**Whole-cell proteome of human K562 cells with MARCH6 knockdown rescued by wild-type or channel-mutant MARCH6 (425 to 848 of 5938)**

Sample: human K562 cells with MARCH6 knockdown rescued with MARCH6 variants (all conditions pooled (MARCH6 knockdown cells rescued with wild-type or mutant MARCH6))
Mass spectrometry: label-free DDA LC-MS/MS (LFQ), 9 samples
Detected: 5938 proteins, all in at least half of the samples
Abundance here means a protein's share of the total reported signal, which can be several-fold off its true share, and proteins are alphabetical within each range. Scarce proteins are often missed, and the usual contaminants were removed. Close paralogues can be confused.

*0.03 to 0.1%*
symbol	protein_name
ABCB6	ATP-binding cassette sub-family B member 6
ABCF1	ATP-binding cassette sub-family F member 1
ABCF2	ATP-binding cassette sub-family F member 2
ACAT2	Acetyl-CoA acetyltransferase, cytosolic
ACIN1	Apoptotic chromatin condensation inducer 1
ACO2	Aconitate hydratase, mitochondrial
ACP1	Low molecular weight phosphotyrosine protein phosphatase
ACTL6A	Actin-like protein 6A
ACTR3	Actin-related protein 3
ADH5	Alcohol dehydrogenase class-3
AHNAK	Neuroblast differentiation-associated protein AHNAK
AIMP2	Aminoacyl tRNA synthase complex-interacting multifunctional protein 2
AK1	Adenylate kinase isoenzyme 1
ALDH1L1	Cytosolic 10-formyltetrahydrofolate dehydrogenase
ANP32E	Acidic leucine-rich nuclear phosphoprotein 32 family member E
ANXA5	Annexin A5
ANXA7	Annexin A7
AP2A1	AP-2 complex subunit alpha-1
API5	Apoptosis inhibitor 5
ARID2	AT-rich interactive domain-containing protein 2
ARIH1	E3 ubiquitin-protein ligase ARIH1
ATAD3A	ATPase family AAA domain-containing protein 3A
ATP1A1	Sodium/potassium-transporting ATPase subunit alpha-1
ATP1B3	Sodium/potassium-transporting ATPase subunit beta-3
ATP2A2	Sarcoplasmic/endoplasmic reticulum calcium ATPase 2
ATP5F1C	ATP synthase F(1) complex subunit gamma, mitochondrial
ATP5F1D	ATP synthase F(1) complex subunit delta, mitochondrial
ATP5MC1/ATP5MC2/ATP5MC3	ATP synthase F(0) complex subunit C1, mitochondrial
ATP5MG	ATP synthase F(0) complex subunit g, mitochondrial
ATP5MK	ATP synthase F(0) complex subunit k, mitochondrial
ATP5PB	ATP synthase peripheral stalk subunit b, mitochondrial
ATP5PD	ATP synthase peripheral stalk subunit d, mitochondrial
ATP6V1A	V-type proton ATPase catalytic subunit A
ATP6V1B2	V-type proton ATPase subunit B, brain isoform
B4DLN1	Mitochondrial dicarboxylate carrier
BANF1	Barrier-to-autointegration factor
BCAP31	B-cell receptor-associated protein 31
BLMH	Bleomycin hydrolase
BSG	Basigin
BUB3	Mitotic checkpoint protein BUB3
CALU	Calumenin
CAND1	Cullin-associated NEDD8-dissociated protein 1
CAPRIN1	Caprin-1
CAPZA1	F-actin-capping protein subunit alpha-1
CAPZB	F-actin-capping protein subunit beta
CARHSP1	Calcium-regulated heat-stable protein 1
CAT	Catalase
CCS	Copper chaperone for superoxide dismutase
CDC37	Hsp90 co-chaperone Cdc37
CDC42	Cell division control protein 42 homolog
CDK1	Cyclin-dependent kinase 1
CHCHD3	MICOS complex subunit MIC19
CHORDC1	Cysteine and histidine-rich domain-containing protein 1
CIRBP	Cold-inducible RNA-binding protein
CLEC16A	Protein CLEC16A
CLTA	Clathrin light chain A
CNBP	CCHC-type zinc finger nucleic acid binding protein
CNTRL	Centriolin
COPB1	Coatomer subunit beta
COPG2	Coatomer subunit gamma-2
CORO1C	Coronin-1C
COX4I1	Cytochrome c oxidase subunit 4 isoform 1, mitochondrial
COX5B	Cytochrome c oxidase subunit 5B, mitochondrial
CPSF6	Cleavage and polyadenylation specificity factor subunit 6
CSNK2B	Casein kinase II subunit beta
CSTB	Cystatin-B
CUTA	Protein CutA
DARS1	Aspartate--tRNA ligase, cytoplasmic
DAZAP1	DAZ-associated protein 1
DDOST	Dolichyl-diphosphooligosaccharide--protein glycosyltransferase 48 kDa subunit
DDX18	ATP-dependent RNA helicase DDX18
DDX39A	ATP-dependent RNA helicase DDX39A
DDX46	Probable ATP-dependent RNA helicase DDX46
DEK	Protein DEK
DHX15	ATP-dependent RNA helicase DHX15
DLAT	Dihydrolipoyllysine-residue acetyltransferase component of pyruvate dehydrogenase complex, mitochondrial
DNAJA1	DnaJ homolog subfamily A member 1
DNPH1	5-hydroxymethyl-dUMP N-hydrolase
DPY30	Protein dpy-30 homolog
DYNC1H1	Cytoplasmic dynein 1 heavy chain 1
EBNA1BP2	Probable rRNA-processing protein EBP2
EBP	3-beta-hydroxysteroid-Delta(8),Delta(7)-isomerase
ECHS1	Enoyl-CoA hydratase, mitochondrial
ECI1	Enoyl-CoA delta isomerase 1, mitochondrial
EDF1	Endothelial differentiation-related factor 1
EEF1E1	Eukaryotic translation elongation factor 1 epsilon-1
EFTUD2	116 kDa U5 small nuclear ribonucleoprotein component
EIF1	Eukaryotic translation initiation factor 1
EIF2S2	Eukaryotic translation initiation factor 2 subunit 2
EIF2S3	Eukaryotic translation initiation factor 2 subunit 3
EIF3A	Eukaryotic translation initiation factor 3 subunit A
EIF3E	Eukaryotic translation initiation factor 3 subunit E
EIF3F	Eukaryotic translation initiation factor 3 subunit F
EIF3G	Eukaryotic translation initiation factor 3 subunit G
EIF3K	Eukaryotic translation initiation factor 3 subunit K
EIF3M	Eukaryotic translation initiation factor 3 subunit M
EIF4B	Eukaryotic translation initiation factor 4B
EIF4G1	Eukaryotic translation initiation factor 4 gamma 1
EIF5	Eukaryotic translation initiation factor 5
EIF5B	Eukaryotic translation initiation factor 5B
ELAVL1	ELAV-like protein 1
ELOC	Elongin-C
ENO2	Gamma-enolase
ERP29	Endoplasmic reticulum resident protein 29
ETFB	Electron transfer flavoprotein subunit beta
FDPS	Farnesyl pyrophosphate synthase
FEN1	Flap endonuclease 1
FERMT3	Fermitin family homolog 3
FKBP1A	Peptidyl-prolyl cis-trans isomerase FKBP1A
FKBP4	Peptidyl-prolyl cis-trans isomerase FKBP4
FKBP5	Peptidyl-prolyl cis-trans isomerase FKBP5
FLNC	Filamin-C
FUBP3	Far upstream element-binding protein 3
G3BP1	Ras GTPase-activating protein-binding protein 1
GAGE1/GAGE4/GAGE12F/…	G antigen 1
GANAB	Neutral alpha-glucosidase AB
GAR1	H/ACA ribonucleoprotein complex subunit 1
GCN1	Stalled ribosome sensor GCN1
GLOD4	Glyoxalase domain-containing protein 4
GOT1	Aspartate aminotransferase, cytoplasmic
GOT2	Aspartate aminotransferase, mitochondrial
GPN2	GPN-loop GTPase 2
GSPT1	Eukaryotic peptide chain release factor GTP-binding subunit ERF3A
GSR	Glutathione reductase, mitochondrial
H3-7	Histone H3-7
HADH	Hydroxyacyl-coenzyme A dehydrogenase, mitochondrial
HADHB	Trifunctional enzyme subunit beta, mitochondrial
HAT1	Histone acetyltransferase type B catalytic subunit
HEMGN	Hemogen
HMGB3	High mobility group protein B3
HNRNPLL	Heterogeneous nuclear ribonucleoprotein L-like
HPRT1	Hypoxanthine-guanine phosphoribosyltransferase
HSBP1	Heat shock factor-binding protein 1
HSPH1	Heat shock protein 105 kDa
HTATSF1	17S U2 SnRNP complex component HTATSF1
HYOU1	Hypoxia up-regulated protein 1
IMMT	MICOS complex subunit MIC60
IPO11	Importin-11
IPO7	Importin-7
ISYNA1	Inositol-3-phosphate synthase 1
KARS1	Lysine--tRNA ligase
KHSRP	Far upstream element-binding protein 2
KIF3B	Kinesin-like protein KIF3B
KPNA4	Importin subunit alpha-3
LAP3	Cytosol aminopeptidase
LARS1	Leucine--tRNA ligase, cytoplasmic
LASP1	LIM and SH3 domain protein 1
LBR	Delta(14)-sterol reductase LBR
LCP1	Plastin-2
LGALS1	Galectin-1
LIMK2/PPP1R14B	LIM domain kinase 2
LMAN1	Protein ERGIC-53
LMNB1	Lamin-B1
LSM2	U6 snRNA-associated Sm-like protein LSm2
LSM3	U6 snRNA-associated Sm-like protein LSm3
LSM4	U6 snRNA-associated Sm-like protein LSm4
LSM8	U6 snRNA-associated Sm-like protein LSm8
LUC7L2	Putative RNA-binding protein Luc7-like 2
LYPLA1	Acyl-protein thioesterase 1
MACROH2A1	Core histone macro-H2A.1
MAN2C1	Alpha-mannosidase 2C1
MAP4	Microtubule-associated protein 4
MAPK1	Mitogen-activated protein kinase 1
MAPRE1	Microtubule-associated protein RP/EB family member 1
MARCKSL1	MARCKS-related protein
MARS1	Methionine--tRNA ligase, cytoplasmic
MAT2A	S-adenosylmethionine synthase isoform type-2
MBNL1	Muscleblind-like protein 1
MCM2	DNA replication licensing factor MCM2
MCM3	DNA replication licensing factor MCM3
MCM6	DNA replication licensing factor MCM6
MCM7	DNA replication licensing factor MCM7
MKI67	Proliferation marker protein Ki-67
MLXIP	MLX-interacting protein
MPP1	55 kDa erythrocyte membrane protein
MRPL37	Large ribosomal subunit protein mL37
MRTO4	mRNA turnover protein 4 homolog
MT-CO2	Cytochrome c oxidase subunit 2
MTCH2	Mitochondrial carrier homolog 2
MYCBP	c-Myc-binding protein
MYH10	Myosin-10
MYL4	Myosin light chain 4
MYL6	Myosin light polypeptide 6
NARS1	Asparagine--tRNA ligase, cytoplasmic
NAT10	RNA cytidine acetyltransferase
NDUFAB1	Acyl carrier protein, mitochondrial
NFS1	Cysteine desulfurase
NKRF	NF-kappa-B-repressing factor
NMT1	Glycylpeptide N-tetradecanoyltransferase 1
NOLC1	Nucleolar and coiled-body phosphoprotein 1
NOP56	Nucleolar protein 56
NOP58	Nucleolar protein 58
NPM3	Nucleoplasmin-3
NUBP2	Cytosolic Fe-S cluster assembly factor NUBP2
NUDT5	ADP-sugar pyrophosphatase
NUP93	Nuclear pore complex protein Nup93
NUS1	Dehydrodolichyl diphosphate synthase complex subunit NUS1
NUTF2	Nuclear transport factor 2
OAT	Ornithine aminotransferase, mitochondrial
OSTC	Oligosaccharyltransferase complex subunit OSTC
PABPC4	Polyadenylate-binding protein 4
PAFAH1B1	Platelet-activating factor acetylhydrolase IB subunit beta
PAGE5	P antigen family member 5
PDAP1	28 kDa heat- and acid-stable phosphoprotein
PDCD5	Programmed cell death protein 5
PDCD6	Programmed cell death protein 6
PDCD6IP	Programmed cell death 6-interacting protein
PDIA4	Protein disulfide-isomerase A4
PELP1	Proline-, glutamic acid- and leucine-rich protein 1
PFDN2	Prefoldin subunit 2
PFDN5	Prefoldin subunit 5
PGRMC1	Membrane-associated progesterone receptor component 1
PKLR	Pyruvate kinase PKLR
PLCB3	1-phosphatidylinositol 4,5-bisphosphate phosphodiesterase beta-3
PLIN3	Perilipin-3
PNP	Purine nucleoside phosphorylase
POLR1C	DNA-directed RNA polymerases I and III subunit RPAC1
POLR2H	DNA-directed RNA polymerases I, II, and III subunit RPABC3
PPM1F	Protein phosphatase 1F
PPP1CA	Serine/threonine-protein phosphatase PP1-alpha catalytic subunit
PPP2CA	Serine/threonine-protein phosphatase 2A catalytic subunit alpha isoform
PRDX4	Peroxiredoxin-4
PRMT1	Protein arginine N-methyltransferase 1
PRMT5	Protein arginine N-methyltransferase 5
PRPF19	Pre-mRNA-processing factor 19
PRPF8	Pre-mRNA-processing-splicing factor 8
PSAT1	Phosphoserine aminotransferase
PSMA2	Proteasome subunit alpha type-2
PSMB1	Proteasome subunit beta type-1
PSMB3	Proteasome subunit beta type-3
PSMB4	Proteasome subunit beta type-4
PSMB5	Proteasome subunit beta type-5
PSMC3	26S proteasome regulatory subunit 6A
PSMC4	26S proteasome regulatory subunit 6B
PSMC6	26S proteasome regulatory subunit 10B
PSMD1	26S proteasome non-ATPase regulatory subunit 1
PSMD11	26S proteasome non-ATPase regulatory subunit 11
PSMD13	26S proteasome non-ATPase regulatory subunit 13
PSMD14	26S proteasome non-ATPase regulatory subunit 14
PSMD3	26S proteasome non-ATPase regulatory subunit 3
PSMD4	26S proteasome non-ATPase regulatory subunit 4
PSMD5	26S proteasome non-ATPase regulatory subunit 5
PSMD6	26S proteasome non-ATPase regulatory subunit 6
PSME2	Proteasome activator complex subunit 2
PSME3IP1	PSME3-interacting protein
PUF60	Poly(U)-binding-splicing factor PUF60
PYCR1	Pyrroline-5-carboxylate reductase 1, mitochondrial
PYCR2	Pyrroline-5-carboxylate reductase 2
QARS1	Glutamine--tRNA ligase
RAB10	Ras-related protein Rab-10
RAB11B/RAB11A	Ras-related protein Rab-11B
RAB7A	Ras-related protein Rab-7a
RAC1	Ras-related C3 botulinum toxin substrate 1
RAD23B	UV excision repair protein RAD23 homolog B
RAD50	DNA repair protein RAD50
RAE1	mRNA export factor RAE1
RALY	RNA-binding protein Raly
RAP1B/RAP1BL	Ras-related protein Rap-1b
RARS1	Arginine--tRNA ligase, cytoplasmic
RBBP4	Histone-binding protein RBBP4
RBM14	RNA-binding protein 14
RBM34	RNA-binding protein 34
RBM39	RNA-binding protein 39
RBM8A	RNA-binding protein 8A
RCC1	Regulator of chromosome condensation
REEP6	Receptor expression-enhancing protein 6
RGS10	Regulator of G-protein signaling 10
RHOA	Transforming protein RhoA
RNH1	Ribonuclease inhibitor
RPA3	Replication protein A 14 kDa subunit
RPL36A	Large ribosomal subunit protein eL42
RPL37A	Large ribosomal subunit protein eL43
RPN1	Dolichyl-diphosphooligosaccharide--protein glycosyltransferase subunit 1
RPS29	Small ribosomal subunit protein uS14
RRM1	Ribonucleoside-diphosphate reductase large subunit
RTCB	RNA-splicing ligase RtcB homolog
RTN3	Reticulon-3
RUVBL2	RuvB-like 2
SAR1A	Small COPII coat GTPase SAR1A
SARNP	SAP domain-containing ribonucleoprotein
SDF2L1	Stromal cell-derived factor 2-like protein 1
SDHA	Succinate dehydrogenase [ubiquinone] flavoprotein subunit, mitochondrial
SERPINB6	Serpin B6
SF1	Splicing factor 1
SF3B1	Splicing factor 3B subunit 1
SF3B3	Splicing factor 3B subunit 3
SFXN1	Sideroflexin-1
SGTA	Small glutamine-rich tetratricopeptide repeat-containing protein alpha
SLC16A1	Monocarboxylate transporter 1
SLC25A1	Tricarboxylate transport protein, mitochondrial
SLC2A1	Solute carrier family 2, facilitated glucose transporter member 1
SLC3A2	Amino acid transporter heavy chain SLC3A2
SMARCB1	SWI/SNF-related matrix-associated actin-dependent regulator of chromatin subfamily B member 1
SNAP29	Synaptosomal-associated protein 29
SNRNP200	U5 small nuclear ribonucleoprotein 200 kDa helicase
SNRNP70	U1 small nuclear ribonucleoprotein 70 kDa
SNRPA	U1 small nuclear ribonucleoprotein A
SNRPA1	U2 small nuclear ribonucleoprotein A'
SNRPB/SNRPN	Small nuclear ribonucleoprotein-associated proteins B and B'
SNRPC	U1 small nuclear ribonucleoprotein C
SNRPF	Small nuclear ribonucleoprotein F
SNU13	NHP2-like protein 1
SOD2	Superoxide dismutase [Mn], mitochondrial
SRM	Spermidine synthase
SRP72	Signal recognition particle subunit SRP72
SRRT	Serrate RNA effector molecule homolog
SSR4	Translocon-associated protein subunit delta
TAF15	TATA-binding protein-associated factor 2N
TFAM	Transcription factor A, mitochondrial
TIMM13	Mitochondrial import inner membrane translocase subunit Tim13
TIMM44	Mitochondrial import inner membrane translocase subunit TIM44
TMEM14C	Transmembrane protein 14C
TMEM33	Transmembrane protein 33
TNPO3	Transportin-3
TOMM40	Mitochondrial import receptor subunit TOM40 homolog
TOP2A	DNA topoisomerase 2-alpha
TOP2B	DNA topoisomerase 2-beta
TPD52L2	Tumor protein D54
TRA2B	Transformer-2 protein homolog beta
TRAP1	Heat shock protein 75 kDa, mitochondrial
TRIM4	E3 ubiquitin-protein ligase TRIM4
TRMT112	Multifunctional methyltransferase subunit TRM112-like protein
TUBA4A	Tubulin alpha-4A chain
TUBB6	Tubulin beta-6 chain
TXN2	Thioredoxin, mitochondrial
TXNDC17	Thioredoxin domain-containing protein 17
TXNDC5	Thioredoxin domain-containing protein 5
TXNRD1	Thioredoxin reductase 1, cytoplasmic
UAP1	UDP-N-acetylhexosamine pyrophosphorylase
UBA1	Ubiquitin-like modifier-activating enzyme 1
UBA2	SUMO-activating enzyme subunit 2
UBAC1	Ubiquitin-associated domain-containing protein 1
UBE2I	SUMO-conjugating enzyme UBC9
UBE2K	Ubiquitin-conjugating enzyme E2 K
UBXN1	UBX domain-containing protein 1
UBXN2A	UBX domain-containing protein 2A
UFM1	Ubiquitin-fold modifier 1
UQCRC2	Cytochrome b-c1 complex subunit 2, mitochondrial
UROD	Uroporphyrinogen decarboxylase
USP14	Ubiquitin carboxyl-terminal hydrolase 14
USP39	Ubiquitin carboxyl-terminal hydrolase 39
VBP1	Prefoldin subunit 3
VDAC3	Non-selective voltage-gated ion channel VDAC3
WDR1	WD repeat-containing protein 1
XPO5	Exportin-5
YWHAH	14-3-3 protein eta
ZNF207	BUB3-interacting and GLEBS motif-containing protein ZNF207

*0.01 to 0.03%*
gene	name
ABHD14B	Putative protein-lysine deacylase ABHD14B
AIFM1	Apoptosis-inducing factor 1, mitochondrial
AP2B1	AP-2 complex subunit beta
ARPC5	Actin-related protein 2/3 complex subunit 5
BCAT1	Branched-chain-amino-acid aminotransferase, cytosolic
BRIX1	Ribosome biogenesis protein BRX1 homolog
CAD	Multifunctional protein CAD
CBX5	Chromobox protein homolog 5
CISD2	CDGSH iron-sulfur domain-containing protein 2
CKAP5	Cytoskeleton-associated protein 5
COPG1	Coatomer subunit gamma-1
CROCC	Rootletin
CRYZ	Quinone oxidoreductase
CSDE1	Cold shock domain-containing protein E1
CYFIP1	Cytoplasmic FMR1-interacting protein 1
DCTN2	Dynactin subunit 2
DDT/DDTL	D-dopachrome decarboxylase
DDX1	ATP-dependent RNA helicase DDX1
DDX17	Probable ATP-dependent RNA helicase DDX17
DDX6	Probable ATP-dependent RNA helicase DDX6
DNAJA2	DnaJ homolog subfamily A member 2
EEA1	Early endosome antigen 1
EIF3C/EIF3CL	Eukaryotic translation initiation factor 3 subunit C
EIF3L	Eukaryotic translation initiation factor 3 subunit L
EPHB4	Ephrin type-B receptor 4
FARSB	Phenylalanine--tRNA ligase beta subunit
FKBP3	Peptidyl-prolyl cis-trans isomerase FKBP3
GFPT1	Glutamine--fructose-6-phosphate aminotransferase [isomerizing] 1
GRHPR	Glyoxylate reductase/hydroxypyruvate reductase
GSTK1	Glutathione S-transferase kappa 1
HSD17B4	Peroxisomal multifunctional enzyme type 2
KANK2	KN motif and ankyrin repeat domain-containing protein 2
LMAN2	Vesicular integral-membrane protein VIP36
LMNB2	Lamin-B2
LONP1	Lon protease homolog, mitochondrial
MTHFD1	C-1-tetrahydrofolate synthase, cytoplasmic
MYH9	Myosin-9
NAA15	N-alpha-acetyltransferase 15, NatA auxiliary subunit
NCOR1	Nuclear receptor corepressor 1
NHP2	H/ACA ribonucleoprotein complex subunit 2
NUDT21	Cleavage and polyadenylation specificity factor subunit 5
NUP210	Nuclear pore membrane glycoprotein 210
PFAS	Phosphoribosylformylglycinamidine synthase
PFDN6	Prefoldin subunit 6
PICALM	Phosphatidylinositol-binding clathrin assembly protein
PNN	Pinin
PPID	Peptidyl-prolyl cis-trans isomerase D
PPIF	Peptidyl-prolyl cis-trans isomerase F, mitochondrial
PPIH	Peptidyl-prolyl cis-trans isomerase H
PRDX5	Peroxiredoxin-5, mitochondrial
PRPS2	Ribose-phosphate pyrophosphokinase 2
PSIP1	PC4 and SFRS1-interacting protein
RAB5C	Ras-related protein Rab-5C
RBM3	RNA-binding protein 3
RHOG	Rho-related GTP-binding protein RhoG
SAFB2	Scaffold attachment factor B2
SF3A3	Splicing factor 3A subunit 3
SLIRP	SRA stem-loop-interacting RNA-binding protein, mitochondrial
SMARCA4	SWI/SNF-related matrix-associated actin-dependent regulator of chromatin subfamily A member 4
SMC2	Structural maintenance of chromosomes protein 2
SMS	Spermine synthase
SRRM2	Serine/arginine repetitive matrix protein 2
SRSF11	Serine/arginine-rich splicing factor 11
STAT5A	Signal transducer and activator of transcription 5A
TBC1D31	TBC1 domain family member 31
TBL3	Transducin beta-like protein 3
TBRG4	FAST kinase domain-containing protein 4
THRAP3	Thyroid hormone receptor-associated protein 3
TMX2	Thioredoxin-related transmembrane protein 2
TNPO1	Transportin-1
TOMM5	Mitochondrial import receptor subunit TOM5 homolog
TOP1	DNA topoisomerase 1
TTLL12	Tubulin--tyrosine ligase-like protein 12
UBAP2L	Ubiquitin-associated protein 2-like
UBR4	E3 ubiquitin-protein ligase UBR4
UCHL5	Ubiquitin carboxyl-terminal hydrolase
ZWINT	Outer kinetochore KNL1 complex subunit ZWINT